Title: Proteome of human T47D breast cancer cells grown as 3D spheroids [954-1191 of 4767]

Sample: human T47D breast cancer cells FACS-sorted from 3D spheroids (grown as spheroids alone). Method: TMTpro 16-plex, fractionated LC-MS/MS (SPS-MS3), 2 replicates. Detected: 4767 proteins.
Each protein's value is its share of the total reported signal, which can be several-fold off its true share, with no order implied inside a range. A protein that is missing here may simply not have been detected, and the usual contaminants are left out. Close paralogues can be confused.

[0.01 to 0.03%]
- ACBD3 [Q9H3P7]
- ADD1 [P35611]
- ADH5 [P11766]
- AIFM1 [O95831]
- AKAP9 [Q99996]
- ANK3 [Q12955]
- ANP32E [Q9BTT0]
- ANXA4 [P09525]
- AP1G1 [O43747]
- AP2M1 [Q96CW1]
- AP3M1 [Q9Y2T2]
- APEX1 [P27695]
- ARF4 [P18085]
- ARHGEF2 [Q92974]
- ATP1A1 [P05023]
- ATXN10 [Q9UBB4]
- BCAM [P50895]
- BCKDHA [P12694]
- BTF3 [P20290]
- BTF3L4 [Q96K17]
- BUB3 [O43684]
- CAPNS1 [P04632]
- CAPZA1 [P52907]
- CAPZA2 [P47755]
- CARM1 [Q86X55]
- CBX1 [P83916]
- CBX5 [P45973]
- CC2D1A [Q6P1N0]
- CDK11B [P21127]
- CDK5RAP3 [Q96JB5]
- CENPF [P49454]
- CIRBP [Q14011]
- CLIC3 [O95833]
- CMTR1 [Q8N1G2]
- CNN2 [Q99439]
- COPE [O14579]
- COPS4 [Q9BT78]
- COTL1 [Q14019]
- CPOX [P36551]
- CRYBG1 [Q9Y4K1]
- CSNK2A2 [P19784]
- CTBP1 [Q13363]
- CTPS1 [P17812]
- CTR9 [Q6PD62]
- CUL2 [Q13617]
- CUL5 [Q93034]
- DDAH1 [O94760]
- DIDO1 [Q9BTC0]
- DNAJA2 [O60884]
- DNAJC9 [Q8WXX5]
- DNPH1 [O43598]
- DPYSL3 [Q14195]
- DRG1 [Q9Y295]
- DYNC1I2 [Q13409]
- EBNA1BP2 [Q99848]
- ECI2 [O75521]
- EFHD2 [Q96C19]
- EHD2 [Q9NZN4]
- EIF2B1 [Q14232]
- EIF3H [O15372]
- EIF3M [Q7L2H7]
- EIF4E [P06730]
- EIF6 [P56537]
- ENSA [O43768]
- EPB41L2 [O43491]
- EPS15 [P42566]
- EWSR1 [Q01844]
- FAHD1 [Q6P587]
- FAM114A1 [Q8IWE2]
- FAM120A [Q9NZB2]
- FIP1L1 [Q6UN15]
- GALE [Q14376]
- GALNT2 [Q10471]
- GAPVD1 [Q14C86]
- GBF1 [Q92538]
- GNAS [Q5JWF2]
- GPD1L [Q8N335]
- GRSF1 [Q12849]
- GSTZ1 [G3V4T6]
- H2BC20P [Q6DN03]
- H3C15 [Q71DI3]
- HAT1 [O14929]
- HEBP2 [Q9Y5Z4]
- HEXIM1 [O94992]
- HIP1R [O75146]
- HK3 [P52790]
- HMBS [P08397]
- HMGCS1 [Q01581]
- HOOK1 [Q9UJC3]
- HOOK3 [Q86VS8]
- HSPA4L [O95757]
- IPO9 [Q96P70]
- IWS1 [Q96ST2]
- KIFBP [Q96EK5]
- KLC2 [Q9H0B6]
- KYAT3 [Q6YP21]
- LAMB1 [P07942]
- LRSAM1 [Q6UWE0]
- LSM6 [P62312]
- MAGOHB [Q96A72]
- MAPK1 [P28482]
- MAPK14 [Q16539]
- MESD [Q14696]
- MMUT [P22033]
- MOB1B [Q7L9L4]
- MRPS28 [Q9Y2Q9]
- MSI2 [Q96DH6]
- MTA1 [Q13330]
- MTAP [Q13126]
- MTHFD2 [P13995]
- MVD [P53602]
- MVK [Q03426]
- NADK2 [Q4G0N4]
- NAT10 [Q9H0A0]
- NCAPD2 [Q15021]
- NCBP2 [P52298]
- NCOA5 [Q9HCD5]
- NEU1 [Q99519]
- NIPSNAP2 [O75323]
- NIT1 [Q86X76]
- NLN [Q9BYT8]
- NMT1 [P30419]
- NPLOC4 [Q8TAT6]
- NTPCR [Q9BSD7]
- NUCKS1 [Q9H1E3]
- NUP133 [Q8WUM0]
- NUP43 [Q8NFH3]
- NUP88 [Q99567]
- OGT [O15294]
- PABPN1 [Q86U42]
- PAIP1 [Q9H074]
- PAK1 [Q13153]
- PARN [O95453]
- PBLD [P30039]
- PCMT1 [P22061]
- PDAP1 [Q13442]
- PDPR [Q8NCN5]
- PEBP1 [P30086]
- PGAM5 [Q96HS1]
- PGM2 [Q96G03]
- PHB2 [Q99623]
- PITRM1 [Q5JRX3]
- PLOD2 [O00469]
- PLOD3 [O60568]
- POLR2A [P24928]
- PPCS [Q9HAB8]
- PPM1A [P35813]
- PPM1G [O15355]
- PPME1 [Q9Y570]
- PPP6R3 [Q5H9R7]
- PRKAR1B [P31321]
- PRKAR2A [P13861]
- PRPF6 [O94906]
- PRRC1 [Q96M27]
- PSMB3 [P49720]
- PSPH [P78330]
- PTGES3 [Q15185]
- PTGR2 [Q8N8N7]
- PTPA [Q15257]
- PUS7 [Q96PZ0]
- PYCR1 [P32322]
- RABGEF1 [Q9UJ41]
- RABL6 [Q3YEC7]
- RAC1 [P63000]
- RBM10 [P98175]
- RBM17 [Q96I25]
- RBM22 [Q9NW64]
- RBM3 [P98179]
- RCC2 [Q9P258]
- RECQL [P46063]
- RHOC [P08134]
- RNF20 [Q5VTR2]
- RO60 [P10155]
- ROCK2 [O75116]
- RPA3 [P35244]
- RPL13 [P26373]
- RPL22 [P35268]
- RPL24 [P83731]
- RPL27A [P46776]
- RPL3 [P39023]
- RPL36 [Q9Y3U8]
- RPRD1B [Q9NQG5]
- RPS10P5 [Q9NQ39]
- RPS18 [P62269]
- RPS24 [P62847]
- RPS25 [P62851]
- RPS6 [P62753]
- S100A13 [Q99584]
- SARS2 [Q9NP81]
- SCRIB [Q14160]
- SDF2 [Q99470]
- SDHA [P31040]
- SERBP1 [Q8NC51]
- SERPINB1 [P30740]
- SETD3 [Q86TU7]
- SH3GLB1 [Q9Y371]
- SKIC8 [Q9GZS3]
- SLC25A6 [P12236]
- SLC4A1AP [Q9BWU0]
- SLIRP [Q9GZT3]
- SMS [P52788]
- SMU1 [Q2TAY7]
- SNCG [O76070]
- SNRPA1 [P09661]
- SNRPF [P62306]
- SNX27 [Q96L92]
- SPAG9 [O60271]
- SRSF4 [Q08170]
- STK3 [Q13188]
- STMN1 [P16949]
- STOML2 [Q9UJZ1]
- TBCD [Q9BTW9]
- TERF2IP [Q9NYB0]
- TIPRL [O75663]
- TLN2 [Q9Y4G6]
- TOLLIP [Q9H0E2]
- TOMM34 [Q15785]
- TPD52 [P55327]
- TPD52L1 [Q16890]
- TPM2 [P07951]
- TRNT1 [Q96Q11]
- TTLL12 [Q14166]
- TUBA1C [Q9BQE3]
- TUBG1 [P23258]
- U2AF2 [P26368]
- UBC [P0CG48]
- UBE2K [P61086]
- UBFD1 [O14562]
- UBR4 [Q5T4S7]
- UBR5 [O95071]
- VPS13C [Q709C8]
- VTA1 [Q9NP79]
- WBP2 [Q969T9]
- WNK1 [Q9H4A3]
- YBX3 [P16989]
- YWHAH [Q04917]
- ZFR [Q96KR1]
- ZRANB2 [O95218]